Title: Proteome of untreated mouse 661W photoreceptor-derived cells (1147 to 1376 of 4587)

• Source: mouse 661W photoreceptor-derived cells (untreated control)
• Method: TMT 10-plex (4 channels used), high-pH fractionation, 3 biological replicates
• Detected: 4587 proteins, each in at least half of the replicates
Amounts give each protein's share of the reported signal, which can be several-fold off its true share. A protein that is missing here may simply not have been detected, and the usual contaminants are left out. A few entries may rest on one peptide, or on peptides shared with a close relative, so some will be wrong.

• Xpot (Exportin-T) [Q9CRT8] — 190 ppm
• Tbcd (Tubulin-specific chaperone D) [Q8BYA0] — 190 ppm
• Tmed9 (Transmembrane emp24 domain-containing protein 9) [Q99KF1] — 190 ppm
• Eif4h (Eukaryotic translation initiation factor 4H) [Q9WUK2] — 190 ppm
• Rpl30 (Large ribosomal subunit protein eL30) [P62889] — 190 ppm
• Lmna (Prelamin-A/C) [P48678] — 190 ppm
• Gclc (Glutamate--cysteine ligase catalytic subunit) [P97494] — 190 ppm
• Hsbp1 (Heat shock factor-binding protein 1) [Q9CQZ1] — 190 ppm
• Abi1 (Abl interactor 1) [Q8CBW3] — 190 ppm
• Cfdp1 (Craniofacial development protein 1) [O88271] — 190 ppm
• Golga5 (Golgin subfamily A member 5) [Q9QYE6] — 190 ppm
• Ctsz (Cathepsin Z) [Q9WUU7] — 190 ppm
• Lss (Lanosterol synthase) [Q8BLN5] — 190 ppm
• Akr1b8 (Aldose reductase-related protein 2) [P45377] — 190 ppm
• Cox4i1 (Cytochrome c oxidase subunit 4 isoform 1, mitochondrial) [P19783] — 190 ppm
• Ndrg3 (Protein NDRG3) [Q9QYF9] — 190 ppm
• Ube2z (Ubiquitin-conjugating enzyme E2 Z) [Q3UE37] — 190 ppm
• Pdia5 (Protein disulfide-isomerase A5) [Q921X9] — 190 ppm
• Ist1 (IST1 homolog) [Q9CX00] — 190 ppm
• Gak (Cyclin-G-associated kinase) [Q99KY4] — 190 ppm
• Rad50 (DNA repair protein RAD50) [P70388] — 190 ppm
• Pcca (Propionyl-CoA carboxylase alpha chain, mitochondrial) [Q91ZA3] — 190 ppm
• Rap1b (Ras-related protein Rap-1b) [Q99JI6] — 190 ppm
• Dhx38 (DEAH (Asp-Glu-Ala-His) box polypeptide 38) [Q80X98] — 190 ppm
• H1-3 (Histone H1.3) [P43277] — 190 ppm, seen in 2 of 3
• Acsl1 (Long-chain-fatty-acid--CoA ligase 1) [P41216] — 190 ppm
• Bag2 (BAG family molecular chaperone regulator 2) [Q91YN9] — 190 ppm
• Jup (Junction plakoglobin) [Q02257] — 190 ppm
• Rbm12 (RNA-binding protein 12) [Q8R4X3] — 190 ppm
• Dnajc7 (DnaJ homolog subfamily C member 7) [Q9QYI3] — 190 ppm
• Gpd1l (Glycerol-3-phosphate dehydrogenase 1-like protein) [Q3ULJ0] — 190 ppm
• Sf1 (Splicing factor 1) [Q64213] — 180 ppm
• Cope (Coatomer subunit epsilon) [O89079] — 180 ppm
• Itpr3 (Inositol 1,4,5-trisphosphate-gated calcium channel ITPR3) [P70227] — 180 ppm
• Wls (Protein wntless homolog) [Q6DID7] — 180 ppm
• Cip2a (Protein CIP2A) [Q8BWY9] — 180 ppm
• Fstl1 (Follistatin-related protein 1) [Q62356] — 180 ppm
• FAM120A (Constitutive coactivator of PPAR-gamma-like protein 1) [Q6A0A9] — 180 ppm
• Grb2 (Growth factor receptor-bound protein 2) [Q60631] — 180 ppm
• Vapa (Vesicle-associated membrane protein-associated protein A) [Q9WV55] — 180 ppm
• Rab5b (Ras-related protein Rab-5B) [P61021] — 180 ppm
• Mpi (Mannose-6-phosphate isomerase) [Q924M7] — 180 ppm
• Trip11 (Thyroid hormone receptor interactor 11) [E9Q512] — 180 ppm
• Larp7 (La-related protein 7) [Q05CL8] — 180 ppm
• Ap3m1 (AP-3 complex subunit mu-1) [Q9JKC8] — 180 ppm
• Cep170 (Centrosomal protein of 170 kDa) [Q6A065] — 180 ppm
• Tmpo (Lamina-associated polypeptide 2, isoforms alpha/zeta) [Q61033] — 180 ppm
• Cyp20a1 (Cytochrome P450 20A1) [Q8BKE6] — 180 ppm
• Vps35l (VPS35 endosomal protein-sorting factor-like) [Q8BWQ6] — 180 ppm
• Papss1 (Bifunctional 3'-phosphoadenosine 5'-phosphosulfate synthase 1) [Q60967] — 180 ppm
• Kif3b (Kinesin-like protein KIF3B) [Q61771] — 180 ppm
• Ctbp1 (C-terminal-binding protein 1) [O88712] — 180 ppm
• Csk (Tyrosine-protein kinase CSK) [P41241] — 180 ppm
• Pola2 (DNA polymerase alpha subunit B) [P33611] — 180 ppm
• Ccdc93 (Coiled-coil domain-containing protein 93) [Q7TQK5] — 180 ppm
• Pgrmc1 (Membrane-associated progesterone receptor component 1) [O55022] — 180 ppm
• Cpt2 (Carnitine O-palmitoyltransferase 2, mitochondrial) [P52825] — 180 ppm
• Snx4 (Sorting nexin-4) [Q91YJ2] — 180 ppm
• Baiap2 (BAR/IMD domain-containing adapter protein 2) [Q8BKX1] — 180 ppm
• Ass1 (Argininosuccinate synthase) [P16460] — 180 ppm
• Pcyox1 (Prenylcysteine oxidase 1) [Q9CQF9] — 180 ppm
• Arhgef1 (Rho guanine nucleotide exchange factor 1) [Q61210] — 180 ppm
• Prune1 (Exopolyphosphatase PRUNE1) [Q8BIW1] — 180 ppm
• Tns2 (Tensin-2) [Q8CGB6] — 180 ppm
• Srsf1 (Serine/arginine-rich splicing factor 1) [Q6PDM2] — 180 ppm
• Atxn2 (Ataxin-2) [O70305] — 180 ppm
• Mien1 (Migration and invasion enhancer 1) [Q9CQ86] — 180 ppm
• Rab9a (Ras-related protein Rab-9A) [Q9R0M6] — 180 ppm
• Wdhd1 (WD repeat and HMG-box DNA-binding protein 1) [P59328] — 180 ppm
• Pin1 (Peptidyl-prolyl cis-trans isomerase NIMA-interacting 1) [Q9QUR7] — 180 ppm
• Uba3 (NEDD8-activating enzyme E1 catalytic subunit) [Q8C878] — 180 ppm
• Srsf3 (Serine/arginine-rich splicing factor 3) [P84104] — 180 ppm
• Stk24 (Serine/threonine-protein kinase 24) [Q99KH8] — 180 ppm
• Myo1d (Unconventional myosin-Id) [Q5SYD0] — 180 ppm
• Parp3 (Protein mono-ADP-ribosyltransferase PARP3) [Q3ULW8] — 180 ppm
• Eif4a3 (Eukaryotic initiation factor 4A-III) [Q91VC3] — 180 ppm
• Hspb1 (Heat shock protein beta-1) [P14602] — 180 ppm
• Hm13 (Signal peptide peptidase) [Q9D8V0] — 180 ppm
• Ptgr1 (Prostaglandin reductase 1) [Q91YR9] — 180 ppm
• Pmpca (Mitochondrial-processing peptidase subunit alpha) [Q9DC61] — 180 ppm
• Ppp2ca (Serine/threonine-protein phosphatase 2A catalytic subunit alpha isoform) [P63330] — 180 ppm
• Hsd17b12 (Very-long-chain 3-oxoacyl-CoA reductase) [O70503] — 180 ppm
• Csnk2a2 (Casein kinase II subunit alpha') [O54833] — 180 ppm
• Sdhb (Succinate dehydrogenase [ubiquinone] iron-sulfur subunit, mitochondrial) [Q9CQA3] — 180 ppm
• Tiprl (TIP41-like protein) [Q8BH58] — 180 ppm
• Gga1 (ADP-ribosylation factor-binding protein GGA1) [Q8R0H9] — 180 ppm
• Afap1l2 (Actin filament-associated protein 1-like 2) [Q5DTU0] — 170 ppm
• Eci2 (Enoyl-CoA delta isomerase 2) [Q9WUR2] — 170 ppm
• Abhd14b (Protein ABHD14B) [E9QN99] — 170 ppm, seen in 2 of 3
• Bpnt1 (3'(2'),5'-bisphosphate nucleotidase 1) [A0A1B0GRV0] — 170 ppm
• Rpl32 (Large ribosomal subunit protein eL32) [P62911] — 170 ppm
• Prpf19 (Pre-mRNA-processing factor 19) [Q99KP6] — 170 ppm
• Alad (Delta-aminolevulinic acid dehydratase) [P10518] — 170 ppm
• Abcf3 (ATP-binding cassette sub-family F member 3) [Q8K268] — 170 ppm
• Elmo1 (Engulfment and cell motility protein 1) [Q8BPU7] — 170 ppm
• Tnpo3 (Transportin-3) [Q6P2B1] — 170 ppm
• Itga5 (Integrin alpha-5) [P11688] — 170 ppm
• Nfkb2 (Nuclear factor NF-kappa-B p100 subunit) [Q9WTK5] — 170 ppm
• Rrm2 (Ribonucleoside-diphosphate reductase subunit M2) [P11157] — 170 ppm
• Coro1b (Coronin-1B) [Q9WUM3] — 170 ppm
• Lig1 (DNA ligase 1) [P37913] — 170 ppm
• Sri (Sorcin) [Q6P069] — 170 ppm
• Ubxn1 (UBX domain-containing protein 1) [Q922Y1] — 170 ppm
• Nsun2 (RNA cytosine C(5)-methyltransferase NSUN2) [Q1HFZ0] — 170 ppm
• Fto (Alpha-ketoglutarate-dependent dioxygenase FTO) [Q8BGW1] — 170 ppm
• Zwilch (Protein zwilch homolog) [Q8R060] — 170 ppm
• Ncaph (Condensin complex subunit 2) [Q8C156] — 170 ppm
• Clasp2 (CLIP-associating protein 2) [Q8BRT1] — 170 ppm
• Scrn3 (Secernin-3) [Q3TMH2] — 170 ppm
• Ythdf3 (YTH domain-containing family protein 3) [Q8BYK6] — 170 ppm
• S100a10 (Protein S100-A10) [P08207] — 170 ppm
• Prpsap1 (Phosphoribosyl pyrophosphate synthase-associated protein 1) [Q9D0M1] — 170 ppm, seen in 2 of 3
• Casp8 (Caspase-8) [O89110] — 170 ppm
• Tbca (Tubulin-specific chaperone A) [P48428] — 170 ppm
• Cd44 (CD44 antigen) [P15379] — 170 ppm
• Arfgap1 (ADP-ribosylation factor GTPase-activating protein 1) [Q9EPJ9] — 170 ppm
• Acsl4 (Long-chain-fatty-acid--CoA ligase 4) [Q9QUJ7] — 170 ppm
• Reep5 (Receptor expression-enhancing protein) [G3X8R0] — 170 ppm
• Mat2b (Methionine adenosyltransferase 2 subunit beta) [Q99LB6] — 170 ppm
• Hccs (Holocytochrome c-type synthase) [P53702] — 170 ppm
• Tjp2 (Tight junction protein 2) [Q9Z0U1] — 170 ppm
• Arpc3 (Actin-related protein 2/3 complex subunit 3) [Q9JM76] — 170 ppm
• Luc7l2 (Putative RNA-binding protein Luc7-like 2) [Q7TNC4] — 170 ppm
• Sf3b2 (Splicing factor 3B subunit 2) [Q3UJB0] — 170 ppm
• Hspa2 (Heat shock-related 70 kDa protein 2) [P17156] — 170 ppm
• Chordc1 (Cysteine and histidine-rich domain-containing protein 1) [Q9D1P4] — 170 ppm
• Bag6 (Large proline-rich protein BAG6) [Q9Z1R2] — 170 ppm
• Ptprf (Receptor-type tyrosine-protein phosphatase F) [A2A8L5] — 170 ppm
• Fn1 (Fibronectin) [P11276] — 170 ppm
• Nub1 (NEDD8 ultimate buster 1) [P54729] — 170 ppm
• Cdk2 (Cyclin-dependent kinase 2) [P97377] — 170 ppm
• Cst3 (Cystatin-C) [P21460] — 170 ppm
• Lzic (Protein LZIC) [Q8K3C3] — 170 ppm
• Kntc1 (Kinetochore-associated protein 1) [Q8C3Y4] — 170 ppm
• Cd82 (CD82 antigen) [P40237] — 170 ppm
• Mthfd2 (Bifunctional methylenetetrahydrofolate dehydrogenase/cyclohydrolase, mitochondrial) [P18155] — 170 ppm
• Aldh16a1 (Aldehyde dehydrogenase family 16 member A1) [Q571I9] — 170 ppm
• Herc4 (Probable E3 ubiquitin-protein ligase HERC4) [Q6PAV2] — 170 ppm
• Lsm6 (U6 snRNA-associated Sm-like protein LSm6) [P62313] — 170 ppm
• Cc2d1b (Coiled-coil and C2 domain-containing protein 1B) [Q8BRN9] — 170 ppm
• Dis3 (Exosome complex exonuclease RRP44) [Q9CSH3] — 170 ppm
• Aldh3a2 (Aldehyde dehydrogenase family 3 member A2) [P47740] — 160 ppm
• Plekhg5 (Pleckstrin homology domain-containing family G member 5) [Q66T02] — 160 ppm
• Atp6v0d1 (V-type proton ATPase subunit d 1) [P51863] — 160 ppm
• Uaca (Uveal autoantigen with coiled-coil domains and ankyrin repeats) [Q8CGB3] — 160 ppm
• Scrib (Protein scribble homolog) [Q80U72] — 160 ppm
• Nit2 (Omega-amidase NIT2) [Q9JHW2] — 160 ppm
• Sh3pxd2b (SH3 and PX domain-containing protein 2B) [A2AAY5] — 160 ppm
• Plcg1 (1-phosphatidylinositol 4,5-bisphosphate phosphodiesterase gamma-1) [Q62077] — 160 ppm
• Cmtr1 (Cap-specific mRNA (nucleoside-2'-O-)-methyltransferase 1) [Q9DBC3] — 160 ppm
• Sdf4 (45 kDa calcium-binding protein) [Q61112] — 160 ppm
• Faf1 (FAS-associated factor 1) [P54731] — 160 ppm
• Rps15a (Small ribosomal subunit protein uS8) [P62245] — 160 ppm
• Pik3c3 (Phosphatidylinositol 3-kinase catalytic subunit type 3) [Q6PF93] — 160 ppm
• Nfkb1 (Nuclear factor NF-kappa-B p105 subunit) [P25799] — 160 ppm
• Dctn4 (Dynactin subunit 4) [Q8CBY8] — 160 ppm
• Ddx39b (Spliceosome RNA helicase Ddx39b) [Q9Z1N5] — 160 ppm
• Suclg1 (Succinate--CoA ligase [ADP/GDP-forming] subunit alpha, mitochondrial) [Q9WUM5] — 160 ppm
• U2af2 (Splicing factor U2AF 65 kDa subunit) [P26369] — 160 ppm
• Snap23 (Synaptosomal-associated protein 23) [O09044] — 160 ppm
• Strn (Striatin) [O55106] — 160 ppm
• Rps28 (Small ribosomal subunit protein eS28) [P62858] — 160 ppm
• Pik3r1 (Phosphatidylinositol 3-kinase regulatory subunit alpha) [P26450] — 160 ppm
• Cdk4 (Cyclin-dependent kinase 4) [P30285] — 160 ppm
• Tradd (Tumor necrosis factor receptor type 1-associated DEATH domain protein) [Q3U0V2] — 160 ppm
• Mprip (Myosin phosphatase Rho-interacting protein) [Q5SWZ5] — 160 ppm, seen in 2 of 3
• Ptpa (Serine/threonine-protein phosphatase 2A activator) [P58389] — 160 ppm
• Mospd2 (Motile sperm domain-containing protein 2) [Q9CWP6] — 160 ppm
• Ssrp1 (FACT complex subunit SSRP1) [Q08943] — 160 ppm
• Lims1 (LIM and senescent cell antigen-like-containing domain protein) [E9QP62] — 160 ppm, seen in 2 of 3
• Triobp (TRIO and F-actin-binding protein) [Q99KW3] — 160 ppm
• Washc5 (WASH complex subunit 5) [Q8C2E7] — 160 ppm
• Colec12 (Collectin-12) [Q8K4Q8] — 160 ppm
• Rab8a (Ras-related protein Rab-8A) [P55258] — 160 ppm
• Cdc42bpb (Serine/threonine-protein kinase MRCK beta) [Q7TT50] — 160 ppm
• Arf4 (ADP-ribosylation factor 4) [P61750] — 160 ppm
• Immt (MICOS complex subunit Mic60) [Q8CAQ8] — 160 ppm, seen in 2 of 3
• Fnbp1 (Formin-binding protein 1) [Q80TY0] — 160 ppm
• Fkbp3 (Peptidyl-prolyl cis-trans isomerase FKBP3) [Q62446] — 160 ppm
• Asah1 (Acid ceramidase) [Q9WV54] — 160 ppm
• Sh3glb1 (Endophilin-B1) [Q9JK48] — 160 ppm
• Tbcb (Tubulin-folding cofactor B) [Q9D1E6] — 160 ppm
• Mob1b (MOB kinase activator 1B) [Q8BPB0] — 160 ppm
• Ece1 (Endothelin-converting enzyme 1) [Q4PZA2] — 160 ppm
• Cth (Cystathionine gamma-lyase) [Q8VCN5] — 160 ppm
• Pafah1b3 (Platelet-activating factor acetylhydrolase IB subunit alpha1) [Q61205] — 160 ppm
• Mttp (Microsomal triglyceride transfer protein large subunit) [O08601] — 160 ppm
• Itgb5 (Integrin beta-5) [O70309] — 160 ppm
• Afg3l2 (Mitochondrial inner membrane m-AAA protease component AFG3L2) [Q8JZQ2] — 160 ppm
• Ddt (D-dopachrome decarboxylase) [O35215] — 160 ppm
• Ssr1 (Translocon-associated protein subunit alpha) [Q9CY50] — 160 ppm
• Usp15 (Ubiquitin carboxyl-terminal hydrolase 15) [Q8R5H1] — 160 ppm
• Paip1 (Polyadenylate-binding protein-interacting protein 1) [Q8VE62] — 160 ppm
• Phldb1 (Pleckstrin homology-like domain family B member 1) [Q6PDH0] — 160 ppm
• Stk38 (Serine/threonine-protein kinase 38) [Q91VJ4] — 160 ppm
• Eif1a (Eukaryotic translation initiation factor 1A) [Q60872] — 160 ppm
• Tcerg1 (Transcription elongation regulator 1) [Q8CGF7] — 160 ppm
• Dera (Deoxyribose-phosphate aldolase) [Q91YP3] — 160 ppm
• Surf4 (Surfeit locus protein 4) [Q64310] — 160 ppm
• Helb (DNA helicase B) [Q6NVF4] — 160 ppm
• Zc3h15 (Zinc finger CCCH domain-containing protein 15) [Q3TIV5] — 160 ppm
• Gnl1 (Guanine nucleotide-binding protein-like 1) [P36916] — 150 ppm
• Fer (Tyrosine-protein kinase Fer) [P70451] — 150 ppm
• Tomm34 (Mitochondrial import receptor subunit TOM34) [Q9CYG7] — 150 ppm
• Prim2 (DNA primase large subunit) [P33610] — 150 ppm
• Cobll1 (Cordon-bleu protein-like 1) [Q3UMF0] — 150 ppm
• Ptgfrn (Prostaglandin F2 receptor negative regulator) [Q9WV91] — 150 ppm
• Idh3g (Isocitrate dehydrogenase [NAD] subunit gamma 1, mitochondrial) [P70404] — 150 ppm
• Sec63 (Translocation protein SEC63 homolog) [Q8VHE0] — 150 ppm
• Map2k3 (Dual specificity mitogen-activated protein kinase kinase 3) [O09110] — 150 ppm
• Gnpda1 (Glucosamine-6-phosphate deaminase 1) [O88958] — 150 ppm
• Nt5dc3 (5'-nucleotidase domain-containing protein 3) [Q3UHB1] — 150 ppm
• Acot13 (Acyl-coenzyme A thioesterase 13) [Q9CQR4] — 150 ppm
• Stau1 (Double-stranded RNA-binding protein Staufen homolog 1) [Q9Z108] — 150 ppm
• Gtpbp1 (GTP-binding protein 1) [O08582] — 150 ppm
• Vps53 (Vacuolar protein sorting-associated protein 53 homolog) [Q8CCB4] — 150 ppm
• Cc2d1a (Coiled-coil and C2 domain-containing protein 1A) [Q8K1A6] — 150 ppm
• Cpq (Carboxypeptidase Q) [Q9WVJ3] — 150 ppm
• Acbd3 (Golgi resident protein GCP60) [Q8BMP6] — 150 ppm
• Me2 (NAD-dependent malic enzyme, mitochondrial) [Q99KE1] — 150 ppm
• Gins3 (DNA replication complex GINS protein PSF3) [Q9CY94] — 150 ppm
• Nln (Neurolysin, mitochondrial) [Q91YP2] — 150 ppm
• Tubb2b (Tubulin beta-2B chain) [Q9CWF2] — 150 ppm, seen in 2 of 3
• Rabgef1 (Rab5 GDP/GTP exchange factor) [Q9JM13] — 150 ppm
• Prkag1 (5'-AMP-activated protein kinase subunit gamma-1) [O54950] — 150 ppm
• Rab3gap2 (Rab3 GTPase-activating protein non-catalytic subunit) [Q8BMG7] — 150 ppm, seen in 2 of 3
• Ndufa4 (Cytochrome c oxidase subunit NDUFA4) [Q62425] — 150 ppm
• Zranb2 (Zinc finger Ran-binding domain-containing protein 2) [Q9R020] — 150 ppm
• Elp4 (Elongator complex protein 4) [Q9ER73] — 150 ppm
• Phax (Phosphorylated adapter RNA export protein) [Q9JJT9] — 150 ppm